**OSJNBa0030J19.9 (Os03g0408300 protein) in Oryza sativa**

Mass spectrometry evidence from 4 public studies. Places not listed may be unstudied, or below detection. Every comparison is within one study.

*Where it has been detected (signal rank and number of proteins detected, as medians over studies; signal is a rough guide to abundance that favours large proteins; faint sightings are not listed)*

* cultured cells | no. 220 of 1900 (1 study)
* seed | no. 1300 of 6000 (1 study)
* leaf | no. 2700 of 7800 (3 studies, 1300 to 6500)

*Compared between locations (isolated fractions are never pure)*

* seed vs leaf — Oryza sativa — 2.6x higher (n=3)